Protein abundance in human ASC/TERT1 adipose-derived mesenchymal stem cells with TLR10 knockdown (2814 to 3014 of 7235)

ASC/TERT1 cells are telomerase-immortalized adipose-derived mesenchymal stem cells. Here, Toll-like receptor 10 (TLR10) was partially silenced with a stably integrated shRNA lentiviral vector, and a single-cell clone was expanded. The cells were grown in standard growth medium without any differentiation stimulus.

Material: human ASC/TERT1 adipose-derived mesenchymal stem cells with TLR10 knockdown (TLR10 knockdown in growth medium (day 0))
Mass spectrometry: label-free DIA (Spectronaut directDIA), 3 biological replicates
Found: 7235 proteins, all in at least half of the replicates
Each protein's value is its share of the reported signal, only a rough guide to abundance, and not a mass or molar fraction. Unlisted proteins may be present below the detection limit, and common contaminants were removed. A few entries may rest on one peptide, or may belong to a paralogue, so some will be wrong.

Large ribosomal subunit protein bL34m (MRPL34) [Q9BQ48]: 28 ppm; Mitochondrial disaggregase (CLPB) [Q9H078]: 28 ppm; Charged multivesicular body protein 1b (CHMP1B) [Q7LBR1]: 28 ppm; CD276 antigen (CD276) [Q5ZPR3]: 28 ppm; MICOS complex subunit MIC13 (MICOS13) [Q5XKP0]: 28 ppm; CDKN2A-interacting protein (CDKN2AIP) [Q9NXV6]: 28 ppm; Ragulator complex protein LAMTOR4 (LAMTOR4) [Q0VGL1]: 28 ppm; Malonate--CoA ligase ACSF3, mitochondrial (ACSF3) [Q4G176]: 28 ppm; RalBP1-associated Eps domain-containing protein 1 (REPS1) [Q96D71]: 28 ppm; DnaJ homolog subfamily B member 6 (DNAJB6) [O75190]: 28 ppm; DNA topoisomerase I, mitochondrial (TOP1MT) [Q969P6]: 28 ppm; Cdc42 effector protein 4 (CDC42EP4) [Q9H3Q1]: 28 ppm; RUS family member 1 (RUSF1) [Q96GQ5]: 28 ppm; CAP-Gly domain-containing linker protein 1 (CLIP1) [P30622]: 28 ppm; Nucleoporin Nup43 (NUP43) [Q8NFH3]: 28 ppm; Histone chaperone ASF1A (ASF1A) [Q9Y294]: 28 ppm; Translation initiation factor eIF2 assembly protein (CDC123) [O75794]: 28 ppm; Serine/threonine-protein kinase PRP4 homolog (PRP4K) [Q13523]: 28 ppm; Rho GTPase-activating protein 24 (ARHGAP24) [Q8N264]: 28 ppm; Beta-catenin-like protein 1 (CTNNBL1) [Q8WYA6]: 28 ppm.
Pre-mRNA-splicing factor RBM22 (RBM22) [Q9NW64]: 28 ppm; Gamma-taxilin (TXLNG) [Q9NUQ3]: 28 ppm; Leydig cell tumor 10 kDa protein homolog (C19orf53) [Q9UNZ5]: 28 ppm; Large ribosomal subunit protein mL37 (MRPL37) [Q9BZE1]: 28 ppm; Fibronectin type III domain-containing protein 3B (FNDC3B) [Q53EP0]: 28 ppm; NF-kappa-B essential modulator (IKBKG) [Q9Y6K9]: 28 ppm; Thiol S-methyltransferase TMT1A (TMT1A) [Q9H8H3]: 28 ppm; Adhesion G-protein coupled receptor G6 (ADGRG6) [Q86SQ4]: 28 ppm; Glutathione S-transferase theta-1 (GSTT1) [P30711]: 28 ppm; Rho guanine nucleotide exchange factor 7 (ARHGEF7) [Q14155]: 28 ppm; TBC1 domain family member 9B (TBC1D9B) [Q66K14]: 28 ppm; Isochorismatase domain-containing protein 1 (ISOC1) [Q96CN7]: 28 ppm; Nuclear nucleic acid-binding protein C1D (C1D) [Q13901]: 28 ppm, detected in 2 of 3; Runt-related transcription factor 2 (RUNX2) [Q13950]: 28 ppm; Vacuolar-sorting protein SNF8 (SNF8) [Q96H20]: 28 ppm; ER membrane protein complex subunit 4 (EMC4) [Q5J8M3]: 28 ppm; Peroxidasin homolog (PXDN) [Q92626]: 28 ppm; Protein DDI1 homolog 2 (DDI2) [Q5TDH0]: 28 ppm; Mitochondrial intermediate peptidase (MIPEP) [Q99797]: 28 ppm; Serine hydroxymethyltransferase, cytosolic (SHMT1) [P34896]: 28 ppm.
General transcription factor 3C polypeptide 5 (GTF3C5) [Q9Y5Q8]: 28 ppm; NADH dehydrogenase [ubiquinone] 1 alpha subcomplex subunit 8 (NDUFA8) [P51970]: 28 ppm; Galactocerebrosidase (GALC) [P54803]: 28 ppm; Triple functional domain protein (TRIO) [O75962]: 28 ppm; Leukocyte surface antigen CD47 (CD47) [Q08722]: 27 ppm; Exosome complex component 10 (EXOSC10) [Q01780]: 27 ppm; Sorting nexin-17 (SNX17) [Q15036]: 27 ppm; Synaptojanin-2 (SYNJ2) [O15056]: 27 ppm; MARVEL domain-containing protein 1 (MARVELD1) [Q9BSK0]: 27 ppm; Transformer-2 protein homolog alpha (TRA2A) [Q13595]: 27 ppm; DnaJ homolog subfamily C member 2 (DNAJC2) [Q99543]: 27 ppm; Delta(14)-sterol reductase LBR (LBR) [Q14739]: 27 ppm; Ribosomal protein uL30-like (RPL7L1) [Q6DKI1]: 27 ppm; Tyrosine-protein kinase BAZ1B (BAZ1B) [Q9UIG0]: 27 ppm; DnaJ homolog subfamily C member 3 (DNAJC3) [Q13217]: 27 ppm; Activating signal cointegrator 1 (TRIP4) [Q15650]: 27 ppm; ATP synthase F(0) complex subunit k, mitochondrial (ATP5MK) [Q96IX5]: 27 ppm; Serine/threonine-protein phosphatase 2A 56 kDa regulatory subunit gamma isoform (PPP2R5C) [Q13362]: 27 ppm; Endoplasmic reticulum lectin 1 (ERLEC1) [Q96DZ1]: 27 ppm; GPN-loop GTPase 1 (GPN1) [Q9HCN4]: 27 ppm.
Nuclear factor NF-kappa-B p105 subunit (NFKB1) [P19838]: 27 ppm; Scavenger receptor class B member 1 (SCARB1) [Q8WTV0]: 27 ppm; Histone deacetylase 7 (HDAC7) [Q8WUI4]: 27 ppm; RNA binding motif protein, X-linked-like-1 (RBMXL1) [Q96E39]: 27 ppm; Ribosome biogenesis protein NSA2 homolog (NSA2) [O95478]: 27 ppm; Ubiquitin-conjugating enzyme E2 R2 (UBE2R2) [Q712K3]: 27 ppm; Serine/threonine-protein phosphatase PP1-beta catalytic subunit (PPP1CB) [P62140]: 27 ppm; RAC-beta serine/threonine-protein kinase (AKT2) [P31751]: 27 ppm; A-kinase anchor protein 8 (AKAP8) [O43823]: 27 ppm; Sec1 family domain-containing protein 2 (SCFD2) [Q8WU76]: 27 ppm; General transcription and DNA repair factor IIH helicase/translocase subunit XPB (ERCC3) [P19447]: 27 ppm; SLAIN motif-containing protein 2 (SLAIN2) [Q9P270]: 27 ppm; DNA mismatch repair protein Msh6 (MSH6) [P52701]: 27 ppm; Gamma-soluble NSF attachment protein (NAPG) [Q99747]: 27 ppm; WD repeat-containing protein 11 (WDR11) [Q9BZH6]: 27 ppm; Structural maintenance of chromosomes protein 4 (SMC4) [Q9NTJ3]: 27 ppm; SR-related and CTD-associated factor 4 (SCAF4) [O95104]: 27 ppm; Guanine nucleotide-binding protein G(I)/G(S)/G(O) subunit gamma-5 (GNG5) [P63218]: 27 ppm; Telomerase-binding protein EST1A (SMG6) [Q86US8]: 27 ppm; Serine/threonine-protein phosphatase 2A 65 kDa regulatory subunit A beta isoform (PPP2R1B) [P30154]: 27 ppm.
Conserved oligomeric Golgi complex subunit 7 (COG7) [P83436]: 27 ppm; Growth hormone-inducible transmembrane protein (GHITM) [Q9H3K2]: 27 ppm; Alpha-1,6-mannosyl-glycoprotein 2-beta-N-acetylglucosaminyltransferase (MGAT2) [Q10469]: 27 ppm; Sentrin-specific protease 3 (SENP3) [Q9H4L4]: 27 ppm; Lipid droplet-regulating VLDL assembly factor AUP1 (AUP1) [Q9Y679]: 27 ppm; Ribonucleases P/MRP protein subunit POP1 (POP1) [Q99575]: 27 ppm; Protein transport protein Sec24B (SEC24B) [O95487]: 27 ppm; Transmembrane protein 263 (TMEM263) [Q8WUH6]: 27 ppm; Pterin-4-alpha-carbinolamine dehydratase (PCBD1) [P61457]: 27 ppm; Non-histone chromosomal protein HMG-14 (HMGN1) [P05114]: 27 ppm; Aldehyde dehydrogenase family 3 member B1 (ALDH3B1) [P43353]: 27 ppm; Serine/arginine-rich splicing factor 11 (SRSF11) [Q05519]: 27 ppm; V-type proton ATPase subunit B, kidney isoform (ATP6V1B1) [P15313]: 27 ppm; Actin-binding protein WASF2 (WASF2) [Q9Y6W5]: 27 ppm; Squalene synthase (FDFT1) [P37268]: 27 ppm; Phosphatidylserine lipase ABHD16A (ABHD16A) [O95870]: 27 ppm; Pachytene checkpoint protein 2 homolog (TRIP13) [Q15645]: 27 ppm; Enhancer of mRNA-decapping protein 3 (EDC3) [Q96F86]: 27 ppm; Nucleoporin NUP188 (NUP188) [Q5SRE5]: 27 ppm; SWI/SNF complex subunit SMARCC2 (SMARCC2) [Q8TAQ2]: 26 ppm.
Eukaryotic translation initiation factor 2D (EIF2D) [P41214]: 26 ppm; Quinone oxidoreductase PIG3 (TP53I3) [Q53FA7]: 26 ppm; E3 ubiquitin-protein ligase KCMF1 (KCMF1) [Q9P0J7]: 26 ppm; Bcl-2-like protein 13 (BCL2L13) [Q9BXK5]: 26 ppm; Acyl-CoA 6-desaturase (FADS2) [O95864]: 26 ppm; Lethal(2) giant larvae protein homolog 1 (LLGL1) [Q15334]: 26 ppm; Tether containing UBX domain for GLUT4 (ASPSCR1) [Q9BZE9]: 26 ppm; Carnitine O-palmitoyltransferase 1, liver isoform (CPT1A) [P50416]: 26 ppm; MOB-like protein phocein (MOB4) [Q9Y3A3]: 26 ppm; Ubiquitin conjugation factor E4 A (UBE4A) [Q14139]: 26 ppm; Caspase-1 (CASP1) [P29466]: 26 ppm; Adipose-secreted signaling protein (ADISSP) [Q9GZN8]: 26 ppm; Serine/threonine-protein phosphatase 6 regulatory subunit 3 (PPP6R3) [Q5H9R7]: 26 ppm; E3 ubiquitin-protein ligase TRIM22 (TRIM22) [Q8IYM9]: 26 ppm; Cell growth-regulating nucleolar protein (LYAR) [Q9NX58]: 26 ppm; Patatin-like phospholipase domain-containing protein 6 (PNPLA6) [Q8IY17]: 26 ppm; Cell migration-inducing and hyaluronan-binding protein (CEMIP) [Q8WUJ3]: 26 ppm; Echinoderm microtubule-associated protein-like 2 (EML2) [O95834]: 26 ppm; Pre-mRNA-splicing factor 38A (PRPF38A) [Q8NAV1]: 26 ppm; ATP-dependent RNA helicase DHX33 (DHX33) [Q9H6R0]: 26 ppm.
Luc7-like protein 3 (LUC7L3) [O95232]: 26 ppm; Chromosome alignment-maintaining phosphoprotein 1 (CHAMP1) [Q96JM3]: 26 ppm; Diphosphoinositol polyphosphate phosphohydrolase 1 (NUDT3) [O95989]: 26 ppm; Very long-chain specific acyl-CoA dehydrogenase, mitochondrial (ACADVL) [P49748]: 26 ppm; Succinyl-CoA:glutarate CoA-transferase (SUGCT) [Q9HAC7]: 26 ppm; Protein cornichon homolog 4 (CNIH4) [Q9P003]: 26 ppm; Rab11 family-interacting protein 5 (RAB11FIP5) [Q9BXF6]: 26 ppm; Calcium/calmodulin-dependent protein kinase type II subunit gamma (CAMK2G) [Q13555]: 26 ppm; Nucleolar protein 16 (NOP16) [Q9Y3C1]: 26 ppm; Bromodomain-containing protein 1 (BRD1) [O95696]: 26 ppm; E3 ubiquitin-protein ligase TRIM11 (TRIM11) [Q96F44]: 26 ppm; Tax1-binding protein 3 (TAX1BP3) [O14907]: 26 ppm; Kin of IRRE-like protein 1 (KIRREL1) [Q96J84]: 26 ppm; Mitotic spindle assembly checkpoint protein MAD1 (MAD1L1) [Q9Y6D9]: 26 ppm; Iron-sulfur cluster assembly 2 homolog, mitochondrial (ISCA2) [Q86U28]: 26 ppm; Neuropilin-1 (NRP1) [O14786]: 26 ppm; Ribosomal RNA small subunit methyltransferase NEP1 (EMG1) [Q92979]: 26 ppm; Microtubule-associated protein RP/EB family member 3 (MAPRE3) [Q9UPY8]: 26 ppm; Serpin B8 (SERPINB8) [P50452]: 26 ppm; Fatty acid-binding protein, adipocyte (FABP4) [P15090]: 26 ppm.
Alpha-1,3/1,6-mannosyltransferase ALG2 (ALG2) [Q9H553]: 26 ppm; Stromal cell-derived factor 2 (SDF2) [Q99470]: 26 ppm; Basement membrane-specific heparan sulfate proteoglycan core protein (HSPG2) [P98160]: 26 ppm; E3 ubiquitin-protein ligase PPP1R11 (PPP1R11) [O60927]: 26 ppm; Protein ITPRID2 (ITPRID2) [P28290]: 26 ppm; Mannose-P-dolichol utilization defect 1 protein (MPDU1) [O75352]: 26 ppm; MKI67 FHA domain-interacting nucleolar phosphoprotein (NIFK) [Q9BYG3]: 26 ppm; Iron-sulfur cluster assembly enzyme ISCU (ISCU) [Q9H1K1]: 26 ppm; Vesicle-associated membrane protein 7 (VAMP7) [P51809]: 26 ppm; Charged multivesicular body protein 2b (CHMP2B) [Q9UQN3]: 26 ppm; Transcription initiation factor IIB (GTF2B) [Q00403]: 26 ppm; Vacuolar protein sorting-associated protein 45 (VPS45) [Q9NRW7]: 26 ppm; Lipid droplet-associated hydrolase (LDAH) [Q9H6V9]: 26 ppm; Polypyrimidine tract-binding protein 2 (PTBP2) [Q9UKA9]: 26 ppm; Histone-lysine N-methyltransferase 2B (KMT2B) [Q9UMN6]: 26 ppm; DIS3-like exonuclease 2 (DIS3L2) [Q8IYB7]: 26 ppm; Myelin expression factor 2 (MYEF2) [Q9P2K5]: 26 ppm; Large ribosomal subunit protein mL62 (MRPL58) [Q14197]: 26 ppm; Poly(A)-specific ribonuclease PARN (PARN) [O95453]: 26 ppm; Rho GTPase-activating protein 12 (ARHGAP12) [Q8IWW6]: 26 ppm.
Glycogen [starch] synthase, muscle (GYS1) [P13807]: 26 ppm; 1-acyl-sn-glycerol-3-phosphate acyltransferase alpha (AGPAT1) [Q99943]: 26 ppm; 60S ribosomal export protein NMD3 (NMD3) [Q96D46]: 25 ppm; Integrin-linked kinase-associated serine/threonine phosphatase 2C (ILKAP) [Q9H0C8]: 25 ppm; WD repeat and FYVE domain-containing protein 1 (WDFY1) [Q8IWB7]: 25 ppm; Nucleolar complex protein 2 homolog (NOC2L) [Q9Y3T9]: 25 ppm; Serine protease HTRA2, mitochondrial (HTRA2) [O43464]: 25 ppm; Protein Shroom1 (SHROOM1) [Q2M3G4]: 25 ppm; Chromodomain-helicase-DNA-binding protein 6 (CHD6) [Q8TD26]: 25 ppm; Activator of basal transcription 1 (ABT1) [Q9ULW3]: 25 ppm; Glycogen debranching enzyme (AGL) [P35573]: 25 ppm; Aldehyde dehydrogenase family 3 member A2 (ALDH3A2) [P51648]: 25 ppm; Nitric oxide synthase-interacting protein (NOSIP) [Q9Y314]: 25 ppm; Forkhead box protein K1 (FOXK1) [P85037]: 25 ppm; MICOS complex subunit MIC26 (APOO) [Q9BUR5]: 25 ppm; CCR4-NOT transcription complex subunit 3 (CNOT3) [O75175]: 25 ppm; Transmembrane emp24 domain-containing protein 3 (TMED3) [Q9Y3Q3]: 25 ppm; Solute carrier family 2, facilitated glucose transporter member 1 (SLC2A1) [P11166]: 25 ppm; Protein arginine N-methyltransferase 5 (PRMT5) [O14744]: 25 ppm; Pseudouridylate synthase 7 homolog (PUS7) [Q96PZ0]: 25 ppm.
Tumor necrosis factor alpha-induced protein 8-like protein 3 (TNFAIP8L3) [Q5GJ75]: 25 ppm; Nuclear cap-binding protein subunit 1 (NCBP1) [Q09161]: 25 ppm; Ester hydrolase C11orf54 (C11orf54) [Q9H0W9]: 25 ppm; DnaJ homolog subfamily C member 9 (DNAJC9) [Q8WXX5]: 25 ppm; Microfibrillar-associated protein 1 (MFAP1) [P55081]: 25 ppm; ADP-ribosylation factor GTPase-activating protein 3 (ARFGAP3) [Q9NP61]: 25 ppm; THO complex subunit 6 (THOC6) [Q86W42]: 25 ppm; Interferon-induced protein with tetratricopeptide repeats 3 (IFIT3) [O14879]: 25 ppm; Olfactomedin-like protein 3 (OLFML3) [Q9NRN5]: 25 ppm; UDP-glucose:glycoprotein glucosyltransferase 2 (UGGT2) [Q9NYU1]: 25 ppm; TSC22 domain family protein 2 (TSC22D2) [O75157]: 25 ppm; Oxidation resistance protein 1 (OXR1) [Q8N573]: 25 ppm; GPI-anchor transamidase component PIGS (PIGS) [Q96S52]: 25 ppm; Neurochondrin (NCDN) [Q9UBB6]: 25 ppm; Ataxin-3 (ATXN3) [P54252]: 25 ppm; AN1-type zinc finger protein 1 (ZFAND1) [Q8TCF1]: 25 ppm; BRCA2 and CDKN1A-interacting protein (BCCIP) [Q9P287]: 25 ppm; Small ribosomal subunit protein mS39 (PTCD3) [Q96EY7]: 25 ppm; Transportin-3 (TNPO3) [Q9Y5L0]: 25 ppm; Glucosamine 6-phosphate N-acetyltransferase (GNPNAT1) [Q96EK6]: 25 ppm.
Small ribosomal subunit protein bS16m (MRPS16) [Q9Y3D3]: 25 ppm.